# Tendon end versus central muscle of the mouse soleus (rows 1–423 of 1271)

Hand-cut pieces from the tendon end of the mouse soleus were compared with pieces from the central muscle belly. Tendon is a collagen-rich connective tissue with few cells, whereas the muscle belly is dominated by contractile fibres rich in mitochondria.

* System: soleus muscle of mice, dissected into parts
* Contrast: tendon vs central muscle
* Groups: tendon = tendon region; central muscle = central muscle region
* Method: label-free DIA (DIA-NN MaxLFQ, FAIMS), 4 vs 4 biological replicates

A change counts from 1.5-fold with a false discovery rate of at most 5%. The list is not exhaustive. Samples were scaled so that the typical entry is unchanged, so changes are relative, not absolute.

Of 3136 proteins tested, 717 were higher and 554 lower in “tendon” than in “central muscle”.

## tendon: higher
Gene name	Factor
Nt5e	160x
Sec31b	71x
Mfge8	59x
Fasn	52x
Comp	51x
Fmod	50x
Gnb2	48x
Olfml3	40x
Aoc3	37x
Cilp2	32x
Prelp	32x
Tmem43	30x
Thbs1	29x
Col12a1	27x
Slc25a10	26x
Anpep	25x
Lgals3	23x
Phgdh	22x
Prg4	22x
Ces1d	21x
Bgn	21x
Cask	20x
Pcolce	19x
Myof	18x
Mcpt4	18x
Tgfbi	18x
Acaca	18x
Pdia5	17x
Lemd3	17x
Nucb2	16x
Vtn	16x
Ogn	16x
Fbln1	15x
Col14a1	14x
Acly	14x
Tapbp	13x
Ca5b	13x
Rpn2	13x
Cpq	13x
Prrx1	12x
Prkar2b	12x
Slc44a1	12x
Anxa2	12x
H2-Q10	12x
Mrc2	12x
Fcgrt	11x
Ptpn1	11x
Tmed4	11x
Hsd17b12	10x
Casq1	10x
Pfkl	10x
Trim16	10x
Rras	10x
Colgalt1	10x
Cma1	10x
Thbs4	9.9x
Myo1d	9.9x
Acaa1a	9.9x
Sqor	9.8x
H2-K1	9.8x
Plpp1	9.7x
Slc25a1	9.7x
Mgst1	9.5x
Rcn3	9.5x
Atp1b3	9.4x
Serpind1	9.3x
Atl3	9.2x
Nfib	9.2x
Dcn	9.2x
Aspn	9x
Sfxn1	9x
Por	8.9x
Plxdc2	8.8x
Itgam	8.7x
Gmpr2	8.6x
Fkbp10	8.6x
Ssr1	8.5x
Cpa3	8.5x
Itih1	8.4x
Kera	8.3x
Ddost	8.3x
Tuba1b/Tuba1a/Tuba1c	8.2x
Tmem87a	8.2x
Fndc3b	8.2x
Fmo1	8.1x
Cltc	8x
Thbs3	7.9x
Glipr2	7.9x
Pc	7.8x
G6pdx	7.8x
Srm	7.7x
Htra1	7.7x
Clu	7.6x
Cr1l	7.6x
Exosc8	7.6x
F13a1	7.6x
Arpc2	7.6x
Eef1a1	7.5x
Pdcd10	7.5x
Pls3	7.5x
Slc4a1	7.4x
Ckap4	7.4x
Col1a1	7.4x
Col16a1	7.2x
Cilp	7.2x
Ralb	7.2x
Fn1	7.1x
Poglut3	7.1x
Ptpra	7x
Gatad2b	7x
Tm9sf2	6.9x
Ptbp1	6.9x
Hsd17b11	6.9x
Hdgfl2	6.8x
Apoe	6.8x
Mospd2	6.8x
Twf1	6.8x
Enpp4	6.8x
Sult1a1	6.8x
Arf3/Arf1	6.6x
Abca8b	6.6x
Ganab	6.6x
Rab6a/Rab6b	6.5x
Anxa1	6.5x
Fgg	6.5x
Rap2b	6.5x
Hexa	6.5x
P4ha1	6.4x
Fgf2	6.4x
Ctsa	6.3x
Atp2b4	6.3x
Ssr4	6.2x
Scpep1	6.2x
Iqgap1	6.1x
Serpinf1	6.1x
Wdr5	6.1x
Dnase2	6.1x

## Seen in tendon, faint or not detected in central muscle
Gene	Replicates detected
Ibsp	4/4
Chad	4/4
Spp1	4/4
Hapln1	4/4
Agpat2	4/4
Sec61a1	4/4
Echdc1	4/4
Ptgis	4/4
Cd9	4/4
Dpt	4/4
Cyp2e1	4/4
Scd1	4/4
Enpep	4/4
Susd2	4/4
Mmp2	4/4
Tbl2	4/4
Acp5	4/4
Ywhaq	4/4
Cd74	4/4
Snrpf	4/4
Tmem100	4/4
Ndufa4l2	4/4
Ces1f	4/4
Sntb1	4/4
Mgp	4/4
Rab3d	4/4
Plod1	4/4
Ctcf	4/4
Csad	4/4
Scara3	4/4
Clec3a	4/4
Nckap1	4/4
Plekho2	4/4
Cyp20a1	4/4
Sparc	4/4
Ltbp2	4/4
Omd	4/4
Erlin1	4/4
Icam1	4/4
Plxnb2	4/4
Ermp1	4/4
Plod3	4/4
Idi1	4/4
Tmx2	4/4
Aldh1a7	4/4
Ahsg	4/4
Cd109	4/4
Hexb	4/4
Rp2	4/4
Wdr82	4/4
Tm9sf3	4/4
Itm2b	4/4
S100a6	4/4
Matn2	4/4
Igsf8	4/4
P01723	4/4
Cpne2	4/4
Tmem106b	4/4
P3h1	4/4
Adh7	4/4
Ssc5d	4/4
Rab4b	4/4
Cyp2f2	4/4
Tmed2	4/4
Aldh3b2	4/4
Sdf4	4/4
Fam114a1	4/4
Snx6	4/4
Acsm3	4/4
Fbln5	4/4
Selenop	4/4
Niban2	4/4
Abcg2	4/4
Bub3	4/4
Cd163	4/4
Lox	4/4
Sirpa	4/4
Snrpd1	4/4
C1qb	4/4
Ap1m1	4/4
C1qa	4/4
Crispld2	4/4
Ncstn	4/4
Cpne3	4/4
Spon2	4/4
Nipsnap1	4/4
Rbbp7	4/4
Itga11	4/4
Cpn1	4/4
Arhgef12	4/4
Rab27b	4/4
Arf6	4/4
Rhob	4/4
Itga9	4/4
Sec24a	4/4
Acsl5	4/4
Sdf2l1	4/4
Meox2	4/4
Irf2bpl	4/4
Itpr3	4/4
Ptpn12	4/4
Man1a1	4/4
Cox6a1	4/4
Itga2	4/4
Ctss	4/4
Pam	4/4
Znf185	4/4
P2rx7	4/4
Reck	4/4
C1qc	4/4
Rdh11	4/4
Daam2	4/4
C4bpa	4/4
Scin	4/4
Farp1	4/4
Pdgfra	4/4
Prkcb	4/4
Itgb3	4/4
Itgb2	4/4
Tgfbr2	4/4
Ints1	4/4
Arhgap1	4/4
Rftn1	4/4
Lancl1	4/4
Arl1	4/4
Vti1a	4/4
Clec11a	4/4
Rer1	4/4
Polr2a	4/4
Gpc6	4/4
Plod2	4/4

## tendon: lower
Gene	Factor
Nadk2	91x
Khdc4	54x
Recql4	22x
Smpx	21x
Ndufa10	20x
Arpp19	13x
Scfd1	12x
Chchd1	11x
Mpc1	11x
Acp1	10x
Cox5b	10x
Cox6c	8.5x
Nup85	8.4x
Cdc34	8.3x
Ubap2	8x
Mustn1	7.7x
Wiz	7.6x
Cavin4	7.6x
Tma7	7.4x
Tpm1	7.2x
Gsto1	7.2x
Mlip	7.2x
Glrx5	7.1x
Pdlim1	6.9x
Tcap	6.8x
Asrgl1	6.8x
Mrpl47	6.8x
Pkia	6.7x
Atp5mg	6.6x
Macrod1	6.5x
Stac3	6.5x
Rpa3	6.4x
Naa50	6.4x
Smtnl1	6.4x
Mrps5	6.4x
Rpl36	6.3x
Dynlrb1	6.3x
Msrb3	6.3x
E0CYV9	6.3x
Rsl1d1	6.3x
Atp5mk	6.3x
Cmc2	6.2x
Phkg1	6.2x
Ndufa7	6.1x
Mrpl46	6.1x
Styxl2	6.1x
Cacnb1	6.1x
Lmod3	6.1x
Ciao1	6.1x
Mrps15	6x
Uqcrb	6x
Pfdn1	6x
Ppif	5.9x
Mmab	5.9x
Chtop	5.8x
Mecom	5.8x
Otud6b	5.7x
Pcp4l1	5.6x
Nudt9	5.6x
Mrpl12	5.5x
Nfasc	5.5x
Ndufa13	5.4x
Ndufa3	5.4x
Fahd1	5.3x
Lmcd1	5.3x
Cyb5r1	5.3x
Jph2	5.2x
Sms	5.2x
Rfk	5.2x
Fkbp3	5.2x
Atox1	5.1x
Aarsd1	5.1x
Ensa	5.1x
Speg	5.1x
Nf1	5.1x
Myoz1	5.1x
Pcmt1	5x
Ppp1r3a	5x
Fam210a	5x
Ldb3	5x
Suclg1	4.9x
Ube2b	4.9x
Farsb	4.9x
Fhl1	4.9x
Synpo2	4.9x
Txn2	4.8x
Itpr1	4.8x
Capzb	4.8x
Ndufs4	4.8x
Mrpl11	4.8x
Jph1	4.8x
Jsrp1	4.8x
Rab12	4.7x
Tnni2	4.7x
Smg9	4.7x
Gga1	4.6x
Csrp3	4.6x
Eml2	4.6x
Hspb8	4.6x
Smim12	4.6x
Edf1	4.6x
Bdh1	4.6x
Mrpl53	4.6x
Prr33	4.5x
Mcee	4.5x
Cox5a	4.5x
Tnnc2	4.5x
Atp5pf	4.4x
Fkbp1a	4.4x
Pgp	4.4x
Mapt	4.4x
Myl6b	4.4x
Lmod2	4.4x
Hspb2	4.4x
Myl1	4.3x
Fyttd1	4.3x
Ankrd2	4.3x
Phpt1	4.3x
Cpped1	4.3x
Ndufs1	4.2x
Ndufa2	4.2x
Cmya5	4.2x
Trim54	4.2x
Cdk5	4.2x
Tnnc1	4.2x
Mrps9	4.2x
Asb2	4.1x
Rps29	4.1x
Ccdc9b	4.1x
Pfdn6	4.1x
Ptpn3	4.1x
Map2k6	4.1x
Mypn	4.1x
Homer2	4.1x
Mapre3	4x
Cs	4x

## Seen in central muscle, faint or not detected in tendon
Gene	Replicates detected
C1qbp	4/4
Cox17	4/4
Isca1	4/4
Ube2m	4/4
Timm10	4/4
Camsap1	4/4
Ppp1r11	4/4
Otud7b	4/4
Tefm	4/4
Nos1	4/4
Timm8b	4/4
Bckdk	4/4
Dab2ip	4/4
Pde4dip	4/4
Ap3s2	4/4
Gpcpd1	4/4
Adck1	4/4
Fhod1	4/4
Cdc37l1	4/4

Higher in tendon are matrix and cartilage-type proteins (Comp, Fmod, Cilp2, Prelp, Prg4, Chad, Hapln1, Col12a1) and lipogenic enzymes (Fasn, Acaca, Scd1, Agpat2), while muscle proteins (Smpx, Tcap, Cavin4, Mlip) and respiratory chain subunits (Cox5b, Cox6c, Ndufa10) are lower. Bone matrix proteins (Ibsp, Spp1) and the lipogenic enzymes may partly come from bone at the insertion and fat next to the tendon rather than tendon itself. The tendon pieces yield much less protein than muscle, so low-abundance rows are less reliable.